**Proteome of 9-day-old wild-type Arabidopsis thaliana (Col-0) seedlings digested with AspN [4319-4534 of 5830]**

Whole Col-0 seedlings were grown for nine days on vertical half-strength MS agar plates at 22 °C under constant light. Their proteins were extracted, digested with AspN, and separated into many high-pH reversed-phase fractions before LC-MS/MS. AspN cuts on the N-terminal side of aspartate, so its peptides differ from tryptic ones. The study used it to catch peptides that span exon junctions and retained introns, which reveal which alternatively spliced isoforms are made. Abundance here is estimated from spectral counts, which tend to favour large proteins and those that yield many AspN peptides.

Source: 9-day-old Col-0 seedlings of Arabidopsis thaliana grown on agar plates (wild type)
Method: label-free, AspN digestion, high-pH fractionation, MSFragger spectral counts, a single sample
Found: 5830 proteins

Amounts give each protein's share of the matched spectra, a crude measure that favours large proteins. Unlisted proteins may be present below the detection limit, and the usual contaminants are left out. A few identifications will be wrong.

| rank | symbol | protein id | protein name | share (ppm) |
| --- | --- | --- | --- | --- |
| 4319 | At3g49725 | Q0WTB4 | GTP-binding protein At3g49725, chloroplastic | 35 |
| 4320 | NTMC2T5.2 | AT3G19830.1 |  | 35 |
| 4321 | BZIP34 | F4IN23 | Basic leucine zipper 34 | 35 |
| 4322 | At1g24610 | AT1G24610 | (thale cress) hypothetical protein | 35 |
| 4323 | RBGD1 | AT1G17640 | RNA-binding glycine-rich protein D1 | 35 |
| 4324 | At5g20950 | AT5G20950 | Beta-D-glucan exohydrolase-like protein | 35 |
| 4325 | ADT2 | Q9SSE7 | Arogenate dehydratase/prephenate dehydratase 2, chloroplastic | 35 |
| 4326 | ACA1 | Q37145 | Calcium-transporting ATPase 1 | 35 |
| 4327 | At4g01037 | A0MFS5 | Protein WHAT'S THIS FACTOR 1 homolog, chloroplastic | 35 |
| 4328 | At3g48070 | AT3G48070 | RING/U-box superfamily protein | 35 |
| 4329 | At1g03400 | Q94A78 | 1-aminocyclopropane-1-carboxylate oxidase homolog 4 | 35 |
| 4330 | TML | AT5G57460 | TPLATE complex muniscin-like | 35 |
| 4331 | At5g23590 | AT5G23590 | (thale cress) hypothetical protein | 35 |
| 4332 | At4g18070 | AT4G18070 | AT4G18070 protein | 35 |
| 4333 | At4g36195 | AT4G36195 | Prolyl carboxypeptidase like protein | 35 |
| 4334 | C50 | Q8GUN6 | Chaperone protein dnaJ 50 | 35 |
| 4335 | ETFB | Q9LSW8 | Electron transfer flavoprotein subunit beta, mitochondrial | 35 |
| 4336 | CID6 | Q6NQH9 | Polyadenylate-binding protein-interacting protein 6 | 35 |
| 4337 | ALPHAC-AD | Q8LPK4 | AP-2 complex subunit alpha-2 | 35 |
| 4338 | KIWI | O65154 | RNA polymerase II transcriptional coactivator KIWI | 35 |
| 4339 | PP7 | Q9FN02 | Serine/threonine-protein phosphatase 7 | 35 |
| 4340 | At1g18160 | AT1G18160 | non-specific serine/threonine protein kinase | 35 |
| 4341 | ADK | Q9ZUU1 | Adenylate kinase 1, chloroplastic | 35 |
| 4342 | AL7 | Q8LA16 | PHD finger protein ALFIN-LIKE 7 | 35 |
| 4343 | SYP122 | Q9SVC2 | Syntaxin-122 | 35 |
| 4344 | At1g60770 | O22714 | Large ribosomal subunit protein mL101 (rPPR4) | 35 |
| 4345 | TPR3 | Q84JM4 | Topless-related protein 3 | 35 |
| 4346 | At4g24350 | AT4G24350 | Phosphorylase superfamily protein | 35 |
| 4347 | PHF1 | Q8GYE0 | SEC12-like protein 1 | 35 |
| 4348 | FIM5 | Q9FKI0 | Fimbrin-5 | 35 |
| 4349 | SAL3 | Q8GY63 | Probable 3'(2'),5'-bisphosphate nucleotidase 3 | 35 |
| 4350 | At3g52220 | AT3G52220 | (thale cress) hypothetical protein | 35 |
| 4351 | CSLD3 | Q9M9M4 | Cellulose synthase-like protein D3 | 35 |
| 4352 | PLAT1 | O65660 | PLAT domain-containing protein 1 | 35 |
| 4353 | TOP1A | P30181 | DNA topoisomerase 1 alpha | 35 |
| 4354 | TTM2 | Q9C664 | Inorganic pyrophosphatase TTM2 | 35 |
| 4355 | UBP19 | Q9SJA1 | Ubiquitin carboxyl-terminal hydrolase 19 | 35 |
| 4356 | At2g42230 | AT2G42230 | TBCC domain-containing protein 1 | 35 |
| 4357 | At1g26520 | AT1G26520 | CobW C-terminal domain-containing protein | 35 |
| 4358 | RABE1C | P28186 | Ras-related protein RABE1c | 35 |
| 4359 | BGLU19 | Q9LIF9 | Beta-glucosidase 19 | 35 |
| 4360 | GET3A | Q949M9 | ATPase GET3A | 35 |
| 4361 | EMB3120 | AT3G14900.1 | EMBRYO DEFECTIVE 3120 | 35 |
| 4362 | JMJ14 | Q8GUI6 | Lysine-specific demethylase JMJ14 | 35 |
| 4363 | MAP2A | Q9FV49 | Methionine aminopeptidase 2A | 35 |
| 4364 | TPR8 | AT4G08320 | tetratricopeptide repeat 8 | 35 |
| 4365 | NFYC4 | Q9FMV5 | Nuclear transcription factor Y subunit C-4 | 30 |
| 4366 | TFIIB2 | Q9SS44 | Transcription initiation factor IIB-2 | 30 |
| 4367 | At2g27950 | AT2G27950 | Uncharacterized protein At2g27950 | 30 |
| 4368 | KTN80.3 | F4KB17 | Katanin p80 WD40 repeat-containing subunit B1 homolog KTN80.3 | 30 |
| 4369 | BCAT4 | Q9LE06 | Methionine aminotransferase BCAT4 | 30 |
| 4370 | GOS12 | O22151 | Golgi SNAP receptor complex member 1-2 | 30 |
| 4371 | ABC1K8 | Q93Y08 | Protein ACTIVITY OF BC1 COMPLEX KINASE 8, chloroplastic | 30 |
| 4372 | PER66 | Q9LT91 | Peroxidase 66 | 30 |
| 4373 | At4g27595 | F4JJP1 | WEB family protein At4g27595, chloroplastic | 30 |
| 4374 | At2g23390 | AT2G23390 | Uncharacterized protein | 30 |
| 4375 | At5g15980 | Q8LPF1 | Small ribosomal subunit protein mS81 (rPPR8) | 30 |
| 4376 | PCO5 | Q9LXT4 | Plant cysteine oxidase 5 | 30 |
| 4377 | HCF152 | Q9SF38 | Pentatricopeptide repeat-containing protein At3g09650, chloroplastic | 30 |
| 4378 | EID1 | Q8LEA8 | Phytochrome A-associated F-box protein | 30 |
| 4379 | TRS130 | F4K0C4 | Trafficking protein particle complex II-specific subunit 130 homolog | 30 |
| 4380 | emb2742 | AT3G12670.1 | CTP synthase 2, embryo defective 2742 | 30 |
| 4381 | ISCA | Q9XIK3 | Iron-sulfur assembly protein IscA, chloroplastic | 30 |
| 4382 | RPS10A | Q9SW09 | Small ribosomal subunit protein eS10z | 30 |
| 4383 | At3g60440 | AT3G60440 | Phosphoglycerate mutase family protein | 30 |
| 4384 | CIPK9 | Q9MAM1 | CBL-interacting serine/threonine-protein kinase 9 | 30 |
| 4385 | PEX11C | Q9LQ73 | Peroxisomal membrane protein 11C | 30 |
| 4386 | PFD5 | P57742 | Prefoldin subunit 5 | 30 |
| 4387 | At5g48440 | AT5G48440 | FAD-dependent oxidoreductase domain-containing protein 1 | 30 |
| 4388 | MES2 | O80476 | Methylesterase 2 | 30 |
| 4389 | At5g03560 | AT5G03560 | AT5g03560/F12E4 | 30 |
| 4390 | At5g43450 | Q9LSW6 | 1-aminocyclopropane-1-carboxylate oxidase homolog 10 | 30 |
| 4391 | At5g04550 | AT5G04550 | (thale cress) hypothetical protein | 30 |
| 4392 | At5g54300 | AT5G54300 | DUF4408 domain-containing protein | 30 |
| 4393 | At3g44690 | AT3G44690 | Uncharacterized protein | 30 |
| 4394 | At5g66470 | Q8VZ74 | GTPase ERA-like, chloroplastic | 30 |
| 4395 | At3g12800 | Q9LTV6 | Peroxisomal 2,4-dienoyl-CoA reductase [(3E)-enoyl-CoA-producing] | 30 |
| 4396 | NSP4 | O04316 | Thiohydroximate-O-sulfate sulfur/sulfate-lyase (nitrile-forming) NSP4 | 30 |
| 4397 | At1g31850 | Q9C6S7 | Probable methyltransferase PMT20 | 30 |
| 4398 | MBF1A | Q9SJI8 | Multiprotein-bridging factor 1a | 30 |
| 4399 | At1g69030 | AT1G69030 | BSD domain-containing protein | 30 |
| 4400 | TCP10 | O82277 | Transcription factor TCP10 | 30 |
| 4401 | At3g53220 | Q8LCH9 | Thioredoxin-like 3-3 | 30 |
| 4402 | ENH1 | AT5G17170.1 | enhancer of sos3-1 | 30 |
| 4403 | CSY4 | P20115 | Citrate synthase 4, mitochondrial | 30 |
| 4404 | CCR4-1 | Q8W0Z9 | Carbon catabolite repressor protein 4 homolog 1 | 30 |
| 4405 | SAD2 | F4IRR2 | Importin beta-like SAD2 | 30 |
| 4406 | AUG4 | Q8GYM3 | AUGMIN subunit 4 | 30 |
| 4407 | NRT2.7 | Q9LYK2 | High affinity nitrate transporter 2.7 | 30 |
| 4408 | At5g19300 | AT5G19300 | At5g19300 | 30 |
| 4409 | GT7 | O81007 | Putative glycosyltransferase 7 | 30 |
| 4410 | At4g01210 | AT4G01210 | Uncharacterized protein AT4g01210 | 30 |
| 4411 | LHCA3 | Q9SY97 | Photosystem I chlorophyll a/b-binding protein 3-1, chloroplastic | 30 |
| 4412 | IPK | Q8H1F7 | Isopentenyl phosphate kinase | 30 |
| 4413 | CYCL1-1 | Q8RWV3 | Cyclin-L1-1 | 30 |
| 4414 | ARR12 | P62598 | Two-component response regulator ARR12 | 30 |
| 4415 | BKI1 | Q9FMZ0 | BRI1 kinase inhibitor 1 | 30 |
| 4416 | ANTR1 | O82390 | Sodium-dependent phosphate transport protein 1, chloroplastic | 30 |
| 4417 | VAD1 | F4HVW5 | Protein VASCULAR ASSOCIATED DEATH 1, chloroplastic | 30 |
| 4418 | At3g07680 | Q9S7M9 | Transmembrane emp24 domain-containing protein p24beta2 | 30 |
| 4419 | PMR6 | Q93Z04 | Probable pectate lyase 13 | 30 |
| 4420 | PTP1 | O82656 | Protein-tyrosine-phosphatase PTP1 | 30 |
| 4421 | TRS33 | AT3G05000.1 |  | 30 |
| 4422 | URM1-1 | A0MDQ1 | Ubiquitin-related modifier 1 homolog 1 | 30 |
| 4423 | MAD2 | Q9LU93 | Mitotic spindle checkpoint protein MAD2 | 30 |
| 4424 | TTL | Q9LVM5 | Uric acid degradation bifunctional protein TTL | 30 |
| 4425 | At1g16445 | Q8GUP2 | tRNA (mnm(5)s(2)U34)-methyltransferase, chloroplastic | 30 |
| 4426 | HER2 | AT5G63620.1 | hexenal response 2 | 30 |
| 4427 | At2g27980 | AT2G27980 | Uncharacterized protein At2g27980 | 30 |
| 4428 | At1g19690 | AT1G19690 | At1g19690 | 30 |
| 4429 | FAD3 | P48623 | Acyl-lipid omega-3 desaturase (cytochrome b5), endoplasmic reticulum | 30 |
| 4430 | OTU4 | Q8LBZ4 | OVARIAN TUMOR DOMAIN-containing deubiquitinating enzyme 4 | 30 |
| 4431 | At5g55180 | AT5G55180 | glucan endo-1,3-beta-D-glucosidase | 30 |
| 4432 | At3g57780 | AT3G57780 | Nucleolar-like protein | 30 |
| 4433 | At2g18990 | O64628 | Thioredoxin domain-containing protein 9 homolog | 30 |
| 4434 | SOV | Q0WPN0 | Inactive exonuclease DIS3L2 | 30 |
| 4435 | FPG1 | O80358 | Formamidopyrimidine-DNA glycosylase | 30 |
| 4436 | RH34 | Q9C8J1 | DEAD-box ATP-dependent RNA helicase 34 | 30 |
| 4437 | PAI3 | Q8LPI9 | N-(5'-phosphoribosyl)anthranilate isomerase 3, chloroplastic | 30 |
| 4438 | HDA19 | O22446 | Histone deacetylase 19 | 30 |
| 4439 | PRORP3 | F4JKB6 | Proteinaceous RNase P 3 | 30 |
| 4440 | VPS37-1 | Q9SCP9 | Vacuolar protein-sorting-associated protein 37 homolog 1 | 30 |
| 4441 | At3g24180 | AT3G24180 | Non-lysosomal glucosylceramidase | 30 |
| 4442 | VIP5 | Q9C950 | Protein RTF1 homolog | 30 |
| 4443 | At1g51580 | AT1G51580 | (thale cress) hypothetical protein | 30 |
| 4444 | At4g03020 | AT4G03020 | Transducin family protein | 30 |
| 4445 | TRM11 | AT3G26410 | tRNA modification 11 | 30 |
| 4446 | BGLU40 | Q9FZE0 | Beta-glucosidase 40 | 30 |
| 4447 | At4g02220 | AT4G02220 | MYND-type domain-containing protein | 30 |
| 4448 | ASE2 | Q9STG9 | Amidophosphoribosyltransferase 2, chloroplastic | 30 |
| 4449 | SUVR2 | Q9FNC7 | Probable inactive histone-lysine N-methyltransferase SUVR2 | 30 |
| 4450 | At3g33530 | AT3G33530 | Transducin family protein / WD-40 repeat family protein | 30 |
| 4451 | At3g02930 | Q9M8T5 | WEB family protein At3g02930, chloroplastic | 30 |
| 4452 | VPS33 | Q94KJ7 | Vacuolar protein-sorting-associated protein 33 homolog | 30 |
| 4453 | DDB1B | O49552 | DNA damage-binding protein 1b | 30 |
| 4454 | PHB4 | Q9LK25 | Prohibitin-4, mitochondrial | 30 |
| 4455 | At4g27900 | AT4G27900 | CCT motif family protein | 30 |
| 4456 | ATG13A | Q9SCK0 | Autophagy-related protein 13a | 30 |
| 4457 | LCB1 | Q94IB8 | Long chain base biosynthesis protein 1 | 30 |
| 4458 | MLS | Q9LZC3 | Malate synthase | 30 |
| 4459 | ASP3 | P46644 | Aspartate aminotransferase 3, chloroplastic | 30 |
| 4460 | SCC2 | A5HEI1 | Sister chromatid cohesion protein SCC2 | 30 |
| 4461 | RBL9 | Q9FFX0 | RHOMBOID-like protein 9, chloroplastic | 30 |
| 4462 | RAR1 | Q9SE33 | Cysteine and histidine-rich domain-containing protein RAR1 | 30 |
| 4463 | ATEXO70H7 | AT5G59730 | exocyst subunit exo70 family protein H7 | 30 |
| 4464 | BGLU33 | O48779 | Beta-glucosidase 33 | 30 |
| 4465 | At1g53345 | AT1G53345 | DHHA1 domain protein | 30 |
| 4466 | At1g13940 | AT1G13940 | F16A14.15 | 30 |
| 4467 | 4CLL9 | Q84P23 | 4-coumarate--CoA ligase-like 9 | 30 |
| 4468 | NEN2 | Q0V842 | Protein NEN2 | 30 |
| 4469 | MED22B | Q8LCH5 | Mediator of RNA polymerase II transcription subunit 22b | 30 |
| 4470 | SPS2 | Q9FY54 | Probable sucrose-phosphate synthase 2 | 30 |
| 4471 | At4g27340 | Q6NQ64 | tRNA (guanine(37)-N(1))-methyltransferase 2 | 30 |
| 4472 | At3g62370 | AT3G62370 | AT3G62370 protein | 30 |
| 4473 | At3g45770 | Q8LCU7 | Enoyl-[acyl-carrier-protein] reductase, mitochondrial | 30 |
| 4474 | ARID6 | C0SUW7 | AT-rich interactive domain-containing protein 6 | 30 |
| 4475 | CML10 | P30187 | Calmodulin-like protein 10 | 30 |
| 4476 | At1g12230 | AT1G12230 | transaldolase | 30 |
| 4477 | PAP29 | Q9FMK9 | Probable inactive purple acid phosphatase 29 | 30 |
| 4478 | SCAR4 | Q5XPJ6 | Protein SCAR4 | 30 |
| 4479 | PHT1-1 | Q8VYM2 | Inorganic phosphate transporter 1-1 | 30 |
| 4480 | At4g30780 | AT4G30780 | ATP-dependent DNA helicase | 30 |
| 4481 | RHF2A | Q9ZT42 | E3 ubiquitin-protein ligase RHF2A | 30 |
| 4482 | At4g00090 | AT4G00090 | AT4g00090/F6N15_8 | 30 |
| 4483 | WRKY57 | Q9C983 | Probable WRKY transcription factor 57 | 30 |
| 4484 | GT-2 | Q39117 | Trihelix transcription factor GT-2 | 30 |
| 4485 | At3g51250 | Q9SD22 | Senescence/dehydration-associated protein At3g51250 | 30 |
| 4486 | HSFA5 | Q94BZ5 | Heat stress transcription factor A-5 | 30 |
| 4487 | At4g15770 | AT4G15770 | At4g15770 | 30 |
| 4488 | At1g01630 | AT1G01630 | Putative polyphosphoinositide binding protein | 30 |
| 4489 | CRRSP55 | Q9LV60 | Cysteine-rich repeat secretory protein 55 | 30 |
| 4490 | PMIR1 | F4K5K6 | Protein PLASTID MOVEMENT IMPAIRED 1-RELATED 1 | 30 |
| 4491 | CHR5 | F4IV99 | Protein CHROMATIN REMODELING 5 | 30 |
| 4492 | At3g62900 | AT3G62900 | CW-type Zinc Finger | 30 |
| 4493 | PRS1 | Q42581 | Ribose-phosphate pyrophosphokinase 1, chloroplastic | 30 |
| 4494 | PME2 | Q42534 | Pectinesterase 2 | 30 |
| 4495 | UBP23 | Q9FPS4 | Ubiquitin carboxyl-terminal hydrolase 23 | 30 |
| 4496 | RH9 | Q9LUW6 | DEAD-box ATP-dependent RNA helicase 9, mitochondrial | 30 |
| 4497 | ATG4B | Q9M1Y0 | Cysteine protease ATG4b | 30 |
| 4498 | VIII-2 | F4K0A6 | Myosin-2 | 30 |
| 4499 | At4g28200 | AT4G28200 | Uncharacterized protein At4g28200 | 30 |
| 4500 | IP5P1 | Q84MA2 | Type I inositol polyphosphate 5-phosphatase 1 | 30 |
| 4501 | EYA | O82162 | Protein phosphatase EYA | 30 |
| 4502 | RPP2A | F4JT78 | Disease resistance protein RPP2A | 30 |
| 4503 | EXO70E1 | AT3G29400.1 | exocyst subunit exo70 family protein E1 | 30 |
| 4504 | At3g07010 | Q9M8Z8 | Probable pectate lyase 8 | 30 |
| 4505 | TPLATE | F4J8D3 | Protein TPLATE | 30 |
| 4506 | UGT85A1 | Q9SK82 | UDP-glycosyltransferase 85A1 | 30 |
| 4507 | SDN3 | Q8RXK2 | Small RNA degrading nuclease 3 | 30 |
| 4508 | PRDA1 | Q1H5E9 | Protein PEP-RELATED DEVELOPMENT ARRESTED 1, chloroplastic | 30 |
| 4509 | ALA1 | P98204 | Phospholipid-transporting ATPase 1 | 30 |
| 4510 | EDA16 | AT1G61140.1 | SNF2-RING-HELICASE?LIKE 4, embryo sac development arrest 16 | 30 |
| 4511 | ATC401 | Q8S9D1 | Pentatricopeptide repeat-containing protein At5g21222 | 30 |
| 4512 | GTE7 | Q7Y214 | Transcription factor GTE7 | 30 |
| 4513 | MRS2-11 | Q058N4 | Magnesium transporter MRS2-11, chloroplastic | 30 |
| 4514 | PRT6 | F4KCC2 | E3 ubiquitin-protein ligase PRT6 | 30 |
| 4515 | EREL1 | F4JTJ2 | PX domain-containing protein EREL1 | 30 |
| 4516 | At4g24200 | AT4G24200 | Transcription elongation factor (TFIIS) family protein | 30 |
| 4517 | OEP64 | Q9LVH5 | Outer envelope protein 64, chloroplastic | 30 |
| 4518 | MTR4 | Q9XIF2 | DExH-box ATP-dependent RNA helicase DExH9 | 30 |
| 4519 | DCD | F4HYF3 | Bifunctional D-cysteine desulfhydrase/1-aminocyclopropane-1-carboxylate deaminase, mitochondrial | 30 |
| 4520 | NET1B | F4JIF4 | Protein NETWORKED 1B | 30 |
| 4521 | NRPB8B | Q9M1A8 | DNA-directed RNA polymerases II, IV and V subunit 8B | 30 |
| 4522 | TBR | Q9FG35 | Protein trichome birefringence | 30 |
| 4523 | SGPP | Q9ZVJ5 | Haloacid dehalogenase-like hydrolase domain-containing protein Sgpp | 30 |
| 4524 | At3g49320 | AT3G49320 | Metal-dependent protein hydrolase | 30 |
| 4525 | MKK3 | O80396 | Mitogen-activated protein kinase kinase 3 | 30 |
| 4526 | At5g49470 | AT5G49470 | non-specific serine/threonine protein kinase | 30 |
| 4527 | ALDH12A1 | Q8VZC3 | Delta-1-pyrroline-5-carboxylate dehydrogenase 12A1, mitochondrial | 30 |
| 4528 | TL20.3 | Q8H1Q1 | Thylakoid lumenal protein TL20.3, chloroplastic | 30 |
| 4529 | PME31 | Q9LVQ0 | Pectinesterase 31 | 30 |
| 4530 | CHER1 | Q94AN2 | Choline transporter protein 1 | 30 |
| 4531 | rpoB | P50546 | DNA-directed RNA polymerase subunit beta | 30 |
| 4532 | At2g47020 | A2RVR7 | Peptide chain release factor 1, mitochondrial | 30 |
| 4533 | At2g16460 | AT2G16460 | Uncharacterized protein | 30 |
| 4534 | B''BETA | Q5QIT3 | Serine/threonine protein phosphatase 2A regulatory subunit B''beta | 30 |